Title: Zea mays UDP-glucuronic acid decarboxylase 5 (B4FF24)

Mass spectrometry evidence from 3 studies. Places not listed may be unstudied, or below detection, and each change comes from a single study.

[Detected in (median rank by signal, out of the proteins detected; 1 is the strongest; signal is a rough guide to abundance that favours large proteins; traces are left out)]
root | #530 of 960 (1 study)

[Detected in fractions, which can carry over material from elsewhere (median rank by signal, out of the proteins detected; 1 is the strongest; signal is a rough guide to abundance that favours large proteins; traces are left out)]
root apoplast, apoplastic fluid | #160 of 1200 (1 study)
leaf, depleted of abundant proteins | #300 of 2100 (1 study)